Small molecules identified in NIST SRM 1950 human reference plasma (positive-mode LC-MS/MS)

SRM 1950 is a widely used human plasma reference material for metabolites, prepared by pooling plasma from many donors. Proteins were precipitated with cold ethanol, and the extract was separated by reversed-phase chromatography and analysed in positive ionization mode. Compounds were named by library matching of their fragment spectra.

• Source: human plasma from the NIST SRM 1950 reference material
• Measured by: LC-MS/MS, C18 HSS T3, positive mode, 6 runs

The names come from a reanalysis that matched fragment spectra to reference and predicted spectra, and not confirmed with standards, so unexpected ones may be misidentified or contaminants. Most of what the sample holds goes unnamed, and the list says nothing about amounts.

• Arginine; identified in 6 of 6 runs
• Benzoylecgonine; identified in 6 of 6 runs
• Citalopram; identified in 6 of 6 runs
• Citrulline; identified in 6 of 6 runs
• Cocaine; identified in 6 of 6 runs
• Cortisol; identified in 6 of 6 runs
• Cotinine; identified in 6 of 6 runs
• Ergothioneine; identified in 6 of 6 runs
• Gabapentin; identified in 6 of 6 runs
• Glutamic acid; identified in 6 of 6 runs
• Glycerophosphocholine; identified in 6 of 6 runs
• Hypaphorine; identified in 6 of 6 runs
• Indolelactic acid; identified in 6 of 6 runs
• Kynurenine; identified in 6 of 6 runs
• Methionine; identified in 6 of 6 runs
• N-Acetylcarnosine; identified in 6 of 6 runs
• Pantothenic acid; identified in 6 of 6 runs
• Phenylacetylglutamine; identified in 6 of 6 runs
• Phenylalanyl-tryptophan; identified in 6 of 6 runs
• Pseudouridine; identified in 6 of 6 runs
• pyroGlu-Pro; identified in 6 of 6 runs
• Quetiapine sulfoxide; identified in 6 of 6 runs
• Radafaxine; identified in 6 of 6 runs
• Tryptophan; identified in 6 of 6 runs
• Uric acid; identified in 6 of 6 runs
• 3-Hydroxycotinine; identified in 5 of 6 runs
• Ecgonine; identified in 5 of 6 runs
• Glu-Tyr; identified in 5 of 6 runs
• Glutamine; identified in 5 of 6 runs
• Glycocholic acid; identified in 5 of 6 runs
• Phenylacetylcarnitine; identified in 5 of 6 runs
• Phosphocholine; identified in 5 of 6 runs
• Piperine; identified in 5 of 6 runs
• Trazodone; identified in 5 of 6 runs
• 7-Methylguanine; identified in 4 of 6 runs
• Cytosine; identified in 4 of 6 runs
• N1-Methyl-2-pyridone-5-carboxamide; identified in 4 of 6 runs
• Quetiapine; identified in 4 of 6 runs
• 1-Methyluric acid; identified in 3 of 6 runs
• Benazeprilat; identified in 3 of 6 runs
• Ecgonine ethyl ester; identified in 3 of 6 runs
• Nordiazepam; identified in 3 of 6 runs
• Threohydrobupropion; identified in 3 of 6 runs
• Glycolithocholic acid; identified in 2 of 6 runs
• Glycoursodeoxycholic acid; identified in 2 of 6 runs
• N-Acetylhistidine; identified in 2 of 6 runs
• S-Adenosylhomocysteine; identified in 2 of 6 runs

Alongside common plasma metabolites such as amino acids, citrulline, kynurenine, uric acid and cortisol, the list contains many drugs and drug metabolites. These include cocaine with benzoylecgonine and ecgonine, cotinine, citalopram, quetiapine sulfoxide and hydroxybupropion-related compounds, which show the pooled donors' exposures. Glycine-conjugated bile acids are also identified. The runs are repeated analyses of one pooled material, not samples from separate donors.